== Triticum aestivum LOC542963 – 40S ribosomal protein S3a [A0A3B6HRG5] ==

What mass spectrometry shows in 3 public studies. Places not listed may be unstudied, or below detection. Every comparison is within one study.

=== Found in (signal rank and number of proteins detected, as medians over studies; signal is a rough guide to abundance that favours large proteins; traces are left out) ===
- root | #110 of 6100 (1 study)
- wheat flour | #120 of 1900 (1 study)
- sourdough (microbial community with Triticum aestivum) | #210 of 2500 (1 study)
- leaf | #820 of 4100 (1 study)

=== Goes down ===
- drought (20% PEG-6000, 8 days) vs control [leaves of hydroponically grown wheat seedlings (cultivar Leningradskaya 6)]: 1.4x (n=3)